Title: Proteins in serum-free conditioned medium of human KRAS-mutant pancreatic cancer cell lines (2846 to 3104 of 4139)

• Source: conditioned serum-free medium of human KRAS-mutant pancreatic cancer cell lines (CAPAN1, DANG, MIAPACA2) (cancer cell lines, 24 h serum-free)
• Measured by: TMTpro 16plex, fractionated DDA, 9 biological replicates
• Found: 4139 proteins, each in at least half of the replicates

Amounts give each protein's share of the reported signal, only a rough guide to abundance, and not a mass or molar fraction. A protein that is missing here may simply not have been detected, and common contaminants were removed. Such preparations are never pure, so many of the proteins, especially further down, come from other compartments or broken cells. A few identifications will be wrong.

Rank	Gene	Accession	Description	Share (ppm)
2846	CHST3	Q7LGC8	Carbohydrate sulfotransferase 3	39
2847	SEMA4D	Q92854	Semaphorin-4D	38
2848	POLR2C	P19387	DNA-directed RNA polymerase II subunit RPB3	38
2849	PMPCA	Q10713	Mitochondrial-processing peptidase subunit alpha	38
2850	SNX5	Q9Y5X3	Sorting nexin-5	38
2851	PPP2CA	P67775	Serine/threonine-protein phosphatase 2A catalytic subunit alpha isoform	38
2852	GPATCH4	Q5T3I0	G patch domain-containing protein 4	38
2853	ACOT1	Q86TX2	Acyl-coenzyme A thioesterase 1	38
2854	PYCR3	Q53H96	Pyrroline-5-carboxylate reductase 3	38
2855	THOC6	Q86W42	THO complex subunit 6	38
2856	LOXL1	Q08397	Lysyl oxidase homolog 1	38
2857	CREB1	P16220	Cyclic AMP-responsive element-binding protein 1	38
2858	DTD1	Q8TEA8	D-aminoacyl-tRNA deacylase 1	38
2859	WASHC5	Q12768	WASH complex subunit 5	38
2860	DOHH	Q9BU89	Deoxyhypusine hydroxylase	38
2861	TRIM16	O95361	Tripartite motif-containing protein 16	38
2862	GMNN	O75496	Geminin	38
2863	GABARAP	O95166	Gamma-aminobutyric acid receptor-associated protein	38
2864	CDK6	Q00534	Cyclin-dependent kinase 6	38
2865	ACP7	Q6ZNF0	Acid phosphatase type 7	38
2866	NT5C3A	Q9H0P0	Cytosolic 5'-nucleotidase 3A	38
2867	TFIP11	Q9UBB9	Tuftelin-interacting protein 11	38
2868	CKS1B	P61024	Cyclin-dependent kinases regulatory subunit 1	38
2869	NDUFV2	P19404	NADH dehydrogenase [ubiquinone] flavoprotein 2, mitochondrial	38
2870	PRPSAP1	Q14558	Phosphoribosyl pyrophosphate synthase-associated protein 1	38
2871	CD81	P60033	CD81 antigen	37
2872	CDH4	P55283	Cadherin-4	37
2873	MYO6	Q9UM54	Unconventional myosin-VI	37
2874	RAB27B	O00194	Ras-related protein Rab-27B	37
2875	KNSTRN	Q9Y448	Small kinetochore-associated protein	37
2876	XRCC4	Q13426	DNA repair protein XRCC4	37
2877	KRT19	P08727	Keratin, type I cytoskeletal 19	37
2878	SDAD1	Q9NVU7	Protein SDA1 homolog	37
2879	ELP3	Q9H9T3	Elongator complex protein 3	37
2880	BAG5	Q9UL15	BAG family molecular chaperone regulator 5	37
2881	DHX29	Q7Z478	ATP-dependent RNA helicase DHX29	37
2882	FERMT1	Q9BQL6	Fermitin family homolog 1	37
2883	LRBA	P50851	Lipopolysaccharide-responsive and beige-like anchor protein	37
2884	POLE4	Q9NR33	DNA polymerase epsilon subunit 4	37
2885	CD47	Q08722	Leukocyte surface antigen CD47	37
2886	SMN1	Q16637	Survival motor neuron protein	37
2887	GAR1	Q9NY12	H/ACA ribonucleoprotein complex subunit 1	37
2888	ARL8A	Q96BM9	ADP-ribosylation factor-like protein 8A	37
2889	ETHE1	O95571	Persulfide dioxygenase ETHE1, mitochondrial	37
2890	AP2S1	P53680	AP-2 complex subunit sigma	37
2891	VAC14	Q08AM6	Protein VAC14 homolog	37
2892	IGF2BP1	Q9NZI8	Insulin-like growth factor 2 mRNA-binding protein 1	37
2893	TPPP3	Q9BW30	Tubulin polymerization-promoting protein family member 3	37
2894	MPI	P34949	Mannose-6-phosphate isomerase	37
2895	JUNB	P17275	Transcription factor JunB	37
2896	TSSC4	Q9Y5U2	U5 small nuclear ribonucleoprotein TSSC4	37
2897	TRAF2	Q12933	TNF receptor-associated factor 2	36
2898	GGA1	Q9UJY5	ADP-ribosylation factor-binding protein GGA1	36
2899	DNAJB6	O75190	DnaJ homolog subfamily B member 6	36
2900	CLCC1	Q96S66	Chloride channel CLIC-like protein 1	36
2901	RIOX2	Q8IUF8	Ribosomal oxygenase 2	36
2902	MAMDC2	Q7Z304	MAM domain-containing protein 2	36
2903	NME2P1	O60361	Putative nucleoside diphosphate kinase	36
2904	PAK1IP1	Q9NWT1	p21-activated protein kinase-interacting protein 1	36
2905	TSKU	Q8WUA8	Tsukushi	36
2906	ASF1A	Q9Y294	Histone chaperone ASF1A	36
2907	GINS3	Q9BRX5	DNA replication complex GINS protein PSF3	36
2908	MYO1B	O43795	Unconventional myosin-Ib	36
2909	SEMA4C	Q9C0C4	Semaphorin-4C	36
2910	DNPH1	O43598	5-hydroxymethyl-dUMP N-hydrolase	36
2911	MAPK9	P45984	Mitogen-activated protein kinase 9	36
2912	ADAMTS7	Q9UKP4	A disintegrin and metalloproteinase with thrombospondin motifs 7	36
2913	RSRC1	Q96IZ7	Serine/Arginine-related protein 53	36
2914	ENSEMBL:ENSBTAP00000038329	ENSEMBL:ENSBTAP00000038329	(Bos taurus) 9 kDa protein	36
2915	GLRX	P35754	Glutaredoxin-1	36
2916	CASP7	P55210	Caspase-7	36
2917	SRXN1	Q9BYN0	Sulfiredoxin-1	36
2918	AK6	Q9Y3D8	Adenylate kinase isoenzyme 6	36
2919	CYB5R2	Q6BCY4	NADH-cytochrome b5 reductase 2	36
2920	FKBP7	Q9Y680	Peptidyl-prolyl cis-trans isomerase FKBP7	35
2921	NCR3LG1	Q68D85	Natural cytotoxicity triggering receptor 3 ligand 1	35
2922	PSME4	Q14997	Proteasome activator complex subunit 4	35
2923	PUM2	Q8TB72	Pumilio homolog 2	35
2924	CHAF1B	Q13112	Chromatin assembly factor 1 subunit B	35
2925	LOXL4	Q96JB6	Lysyl oxidase homolog 4	35
2926	PRIM1	P49642	DNA primase small subunit	35
2927	PRKRIP1	Q9H875	PRKR-interacting protein 1	35
2928	CDC26	Q8NHZ8	Anaphase-promoting complex subunit CDC26	35
2929	NCK1	P16333	SH2/SH3 adapter protein NCK1	35
2930	CKAP2	Q8WWK9	Cytoskeleton-associated protein 2	35
2931	SDCBP2	Q9H190	Syntenin-2	35
2932	SAMD9	Q5K651	Sterile alpha motif domain-containing protein 9	35
2933	CEACAM6	P40199	Cell adhesion molecule CEACAM6	35
2934	FJX1	Q86VR8	Four-jointed box protein 1	35
2935	KDM3B	Q7LBC6	Lysine-specific demethylase 3B	35
2936	GOSR1	O95249	Golgi SNAP receptor complex member 1	35
2937	MYL9	P24844	Myosin regulatory light polypeptide 9	35
2938	RAB6D	Q53S08	Ras-related protein Rab-6D	35
2939	XAB2	Q9HCS7	Pre-mRNA-splicing factor SYF1	35
2940	RAB5B	P61020	Ras-related protein Rab-5B	35
2941	M6PR	P20645	Cation-dependent mannose-6-phosphate receptor	35
2942	TSC22D2	O75157	TSC22 domain family protein 2	35
2943	OTULIN	Q96BN8	Ubiquitin thioesterase otulin	35
2944	UTP4	Q969X6	U3 small nucleolar RNA-associated protein 4 homolog	35
2945	SGCE	O43556	Epsilon-sarcoglycan	35
2946	GTF3C3	Q9Y5Q9	General transcription factor 3C polypeptide 3	34
2947	HS1BP3	Q53T59	HCLS1-binding protein 3	34
2948	OXR1	Q8N573	Oxidation resistance protein 1	34
2949	EED	O75530	Polycomb protein EED	34
2950	GPALPP1	Q8IXQ4	GPALPP motifs-containing protein 1	34
2951	RALB	P11234	Ras-related protein Ral-B	34
2952	TPMT	P51580	Thiopurine S-methyltransferase	34
2953	RBM5	P52756	RNA-binding protein 5	34
2954	TOMM20	Q15388	Mitochondrial import receptor subunit TOM20 homolog	34
2955	NRAS	P01111	GTPase NRas	34
2956	ITGB5	P18084	Integrin beta-5	34
2957	IDH2	P48735	Isocitrate dehydrogenase [NADP], mitochondrial	34
2958	NUDT4	Q9NZJ9	Diphosphoinositol polyphosphate phosphohydrolase 2	34
2959	PPP1CC	P36873	Serine/threonine-protein phosphatase PP1-gamma catalytic subunit	34
2960	CHCHD2	Q9Y6H1	Coiled-coil-helix-coiled-coil-helix domain-containing protein 2	34
2961	ESYT2	A0FGR8	Extended synaptotagmin-2	34
2962	FBXO2	Q9UK22	F-box only protein 2	34
2963	CKAP4	Q07065	Cytoskeleton-associated protein 4	34
2964	PDE6D	O43924	Retinal rod rhodopsin-sensitive cGMP 3',5'-cyclic phosphodiesterase subunit delta	34
2965	RPUSD2	Q8IZ73	Pseudouridylate synthase RPUSD2	34
2966	CFAP298	P57076	Cilia- and flagella-associated protein 298	34
2967	DDRGK1	Q96HY6	DDRGK domain-containing protein 1	34
2968	MTA1	Q13330	Metastasis-associated protein MTA1	34
2969	CIAO1	O76071	Probable cytosolic iron-sulfur protein assembly protein CIAO1	34
2970	GALNT4	Q8N4A0	Polypeptide N-acetylgalactosaminyltransferase 4	34
2971	FBXL18	Q96ME1	F-box/LRR-repeat protein 18	34
2972	CXCL8	P10145	Interleukin-8	34
2973	SFSWAP	Q12872	Splicing factor, suppressor of white-apricot homolog	34
2974	PAMR1	Q6UXH9	Inactive serine protease PAMR1	34
2975	DIMT1	Q9UNQ2	Dimethyladenosine transferase	34
2976	PI3	P19957	Elafin	34
2977	CC2D1A	Q6P1N0	Coiled-coil and C2 domain-containing protein 1A	34
2978	ARIH2	O95376	E3 ubiquitin-protein ligase ARIH2	34
2979	UNC119B	A6NIH7	Protein unc-119 homolog B	34
2980	CNOT2	Q9NZN8	CCR4-NOT transcription complex subunit 2	33
2981	RPRD2	Q5VT52	Regulation of nuclear pre-mRNA domain-containing protein 2	33
2982	NUSAP1	Q9BXS6	Nucleolar and spindle-associated protein 1	33
2983	WDR36	Q8NI36	WD repeat-containing protein 36	33
2984	CCDC25	Q86WR0	Coiled-coil domain-containing protein 25	33
2985	RNASE4	P34096	Ribonuclease 4	33
2986	HABP2	Q14520	Factor VII-activating protease	33
2987	EFCAB14	O75071	EF-hand calcium-binding domain-containing protein 14	33
2988	TMX1	Q9H3N1	Thioredoxin-related transmembrane protein 1	33
2989	GBF1	Q92538	Golgi-specific brefeldin A-resistance guanine nucleotide exchange factor 1	33
2990	RPS6KA3	P51812	Ribosomal protein S6 kinase alpha-3	33
2991	QTRT2	Q9H974	Queuine tRNA-ribosyltransferase accessory subunit 2	33
2992	NDUFS4	O43181	NADH dehydrogenase [ubiquinone] iron-sulfur protein 4, mitochondrial	33
2993	RRAS2	P62070	Ras-related protein R-Ras2	33
2994	UEVLD	Q8IX04	Ubiquitin-conjugating enzyme E2 variant 3	33
2995	ARMC6	Q6NXE6	Armadillo repeat-containing protein 6	33
2996	EML3	Q32P44	Echinoderm microtubule-associated protein-like 3	33
2997	PPP1R9B	Q96SB3	Neurabin-2	33
2998	TAB1	Q15750	TGF-beta-activated kinase 1 and MAP3K7-binding protein 1	33
2999	LIPH	Q8WWY8	Lipase member H	33
3000	ZFAND6	Q6FIF0	AN1-type zinc finger protein 6	33
3001	SORT1	Q99523	Sortilin	33
3002	DCAF7	P61962	DDB1- and CUL4-associated factor 7	33
3003	EIF1AD	Q8N9N8	Probable RNA-binding protein EIF1AD	33
3004	ARHGAP29	Q52LW3	Rho GTPase-activating protein 29	33
3005	SSU72	Q9NP77	RNA polymerase II subunit A C-terminal domain phosphatase SSU72	33
3006	KLC2	Q9H0B6	Kinesin light chain 2	33
3007	LEMD3	Q9Y2U8	Inner nuclear membrane protein Man1	33
3008	NCSTN	Q92542	Nicastrin	33
3009	ENSEMBL:ENSBTAP00000013050	ENSEMBL:ENSBTAP00000013050	(Bos taurus) hypothetical protein	33
3010	APOO	Q9BUR5	MICOS complex subunit MIC26	33
3011	FUT5	Q11128	4-galactosyl-N-acetylglucosaminide 3-alpha-L-fucosyltransferase FUT5	33
3012	C5orf22	Q49AR2	UPF0489 protein C5orf22	32
3013	MORF4L2	Q15014	Mortality factor 4-like protein 2	32
3014	GOLGA5	Q8TBA6	Golgin subfamily A member 5	32
3015	EXOSC3	Q9NQT5	Exosome complex component RRP40	32
3016	HM13	Q8TCT9	Signal peptide peptidase	32
3017	FAM91A1	Q658Y4	Protein FAM91A1	32
3018	ICOSLG	O75144	ICOS ligand	32
3019	H2AC20	Q16777	Histone H2A type 2-C	32
3020	CHAC2	Q8WUX2	Glutathione-specific gamma-glutamylcyclotransferase 2	32
3021	NEDD4	P46934	E3 ubiquitin-protein ligase NEDD4	32
3022	STX6	O43752	Syntaxin-6	32
3023	STEEP1	Q9H5V9	STING ER exit protein	32
3024	DRAP1	Q14919	Dr1-associated corepressor	32
3025	MICB	Q29980	MHC class I polypeptide-related sequence B	32
3026	CNOT9	Q92600	CCR4-NOT transcription complex subunit 9	32
3027	PTS	Q03393	6-pyruvoyl tetrahydrobiopterin synthase	32
3028	NOP10	Q9NPE3	H/ACA ribonucleoprotein complex subunit 3	32
3029	RPL7L1	Q6DKI1	Ribosomal protein uL30-like	32
3030	ACTR10	Q9NZ32	Actin-related protein 10	32
3031	SH3GLB2	Q9NR46	Endophilin-B2	32
3032	GLCE	O94923	D-glucuronyl C5-epimerase	32
3033	PPP1R21	Q6ZMI0	Protein phosphatase 1 regulatory subunit 21	32
3034	NFYA	P23511	Nuclear transcription factor Y subunit alpha	32
3035	ZNF41	P51814	Zinc finger protein 41	32
3036	SGTB	Q96EQ0	Small glutamine-rich tetratricopeptide repeat-containing protein beta	32
3037	ERVMER34-1	Q9H9K5	Endogenous retroviral envelope protein HEMO	32
3038	SPDL1	Q96EA4	Protein Spindly	32
3039	TOR4A	Q9NXH8	Torsin-4A	32
3040	HIRIP3	Q9BW71	HIRA-interacting protein 3	31
3041	MATN3	O15232	Matrilin-3	31
3042	NEXN	Q0ZGT2	Nexilin	31
3043	PLK1	P53350	Serine/threonine-protein kinase PLK1	31
3044	PKP2	Q99959	Plakophilin-2	31
3045	MANEAL	Q5VSG8	Glycoprotein endo-alpha-1,2-mannosidase-like protein	31
3046	EHMT2	Q96KQ7	Histone-lysine N-methyltransferase EHMT2	31
3047	SLC4A2	P04920	Anion exchange protein 2	31
3048	NPTX2	P47972	Neuronal pentraxin-2	31
3049	YTHDF3	Q7Z739	YTH domain-containing family protein 3	31
3050	SH3BGRL2	Q9UJC5	SH3 domain-binding glutamic acid-rich-like protein 2	31
3051	CACTIN	Q8WUQ7	Splicing factor Cactin	31
3052	ARSA	P15289	Arylsulfatase A	31
3053	NIPBL	Q6KC79	Nipped-B-like protein	31
3054	MAVS	Q7Z434	Mitochondrial antiviral-signaling protein	31
3055	WDR3	Q9UNX4	WD repeat-containing protein 3	31
3056	HSD17B10	Q99714	3-hydroxyacyl-CoA dehydrogenase type-2	31
3057	AAR2	Q9Y312	Protein AAR2 homolog	31
3058	FADD	Q13158	FAS-associated death domain protein	31
3059	ISY1	Q9ULR0	Pre-mRNA-splicing factor ISY1 homolog	31
3060	GON7	Q9BXV9	EKC/KEOPS complex subunit GON7	31
3061	NXN	Q6DKJ4	Nucleoredoxin	31
3062	GFM1	Q96RP9	Elongation factor G, mitochondrial	31
3063	CDCA5	Q96FF9	Sororin	31
3064	TBC1D13	Q9NVG8	TBC1 domain family member 13	31
3065	ATP6V1F	Q16864	V-type proton ATPase subunit F	31
3066	PRSS8	Q16651	Prostasin	31
3067	CST1	P01037	Cystatin-SN	30
3068	FNTB	P49356	Protein farnesyltransferase subunit beta	30
3069	GOPC	Q9HD26	Golgi-associated PDZ and coiled-coil motif-containing protein	30
3070	ITSN1	Q15811	Intersectin-1	30
3071	IL1A	P01583	Interleukin-1 alpha	30
3072	CC2D1B	Q5T0F9	Coiled-coil and C2 domain-containing protein 1B	30
3073	PRKCSH	P14314	Glucosidase 2 subunit beta	30
3074	MEPCE	Q7L2J0	7SK snRNA methylphosphate capping enzyme	30
3075	ILK	Q13418	Scaffold protein ILK	30
3076	NIBAN1	Q9BZQ8	Protein Niban 1	30
3077	DCUN1D5	Q9BTE7	DCN1-like protein 5	30
3078	TFF2	Q03403	Trefoil factor 2	30
3079	VAMP3	Q15836	Vesicle-associated membrane protein 3	30
3080	PRRC2B	Q5JSZ5	Protein PRRC2B	30
3081	RBMXL1	Q96E39	RNA binding motif protein, X-linked-like-1	30
3082	BAG4	O95429	BAG family molecular chaperone regulator 4	30
3083	RBMS1	P29558	RNA-binding motif, single-stranded-interacting protein 1	30
3084	SRPRB	Q9Y5M8	Signal recognition particle receptor subunit beta	30
3085	PRPF38B	Q5VTL8	Pre-mRNA-splicing factor 38B	30
3086	MEAK7	Q6P9B6	MTOR-associated protein MEAK7	30
3087	KNTC1	P50748	Kinetochore-associated protein 1	30
3088	FBP1	P09467	Fructose-1,6-bisphosphatase 1	29
3089	SEC24A	O95486	Protein transport protein Sec24A	29
3090	TACC2	O95359	Transforming acidic coiled-coil-containing protein 2	29
3091	SNX17	Q15036	Sorting nexin-17	29
3092	CHM	P24386	Rab proteins geranylgeranyltransferase component A 1	29
3093	ACSS2	Q9NR19	Acetyl-coenzyme A synthetase, cytoplasmic	29
3094	HERC4	Q5GLZ8	Probable E3 ubiquitin-protein ligase HERC4	29
3095	SYNGR2	O43760	Synaptogyrin-2	29
3096	SERINC5	Q86VE9	Serine incorporator 5	29
3097	IAH1	Q2TAA2	Isoamyl acetate-hydrolyzing esterase 1 homolog	29
3098	EXOC7	Q9UPT5	Exocyst complex component 7	29
3099	UTP15	Q8TED0	U3 small nucleolar RNA-associated protein 15 homolog	29
3100	ARFIP1	P53367	Arfaptin-1	29
3101	CDC20	Q12834	Cell division cycle protein 20 homolog	29
3102	POLDIP3	Q9BY77	Polymerase delta-interacting protein 3	29
3103	MAPK14	Q16539	Mitogen-activated protein kinase 14	29
3104	TOM1L2	Q6ZVM7	TOM1-like protein 2	29